LEU3 (Regulatory protein LEU3) in Saccharomyces cerevisiae

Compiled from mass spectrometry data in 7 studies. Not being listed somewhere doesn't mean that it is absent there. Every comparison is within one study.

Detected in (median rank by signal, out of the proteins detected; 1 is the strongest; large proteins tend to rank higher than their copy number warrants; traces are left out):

- cultured cells: no. 2800 of 4400 (2 studies, 2600 to 3000)

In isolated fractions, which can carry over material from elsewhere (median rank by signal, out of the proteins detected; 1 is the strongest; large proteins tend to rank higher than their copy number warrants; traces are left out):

- cultured cells, chromatin: no. 590 of 4600 (1 study)

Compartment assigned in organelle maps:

- nucleus: yeast cells

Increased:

- GC7 vs no GC7, both in wild type under 6 h nitrogen starvation, in Saccharomyces cerevisiae BY4741 yeast cells: quantified only in wild type + GC7 (n=4)

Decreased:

- Zeocin vs untreated, in wild-type cells, in chromatin fraction of alpha-factor G1-arrested Saccharomyces cerevisiae cells: 1.7x (n=3)

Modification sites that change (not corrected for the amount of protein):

- S772 phosphorylation (P08638): nitrogen starvation vs exponential growth, wild type, in Saccharomyces cerevisiae wild-type cells grown in synthetic dextrose complete medium: 2.7x higher (n=6)
- T97 phosphorylation (P08638): nitrogen starvation vs exponential growth, wild type, in Saccharomyces cerevisiae wild-type cells grown in synthetic dextrose complete medium: 2.3x lower (n=6)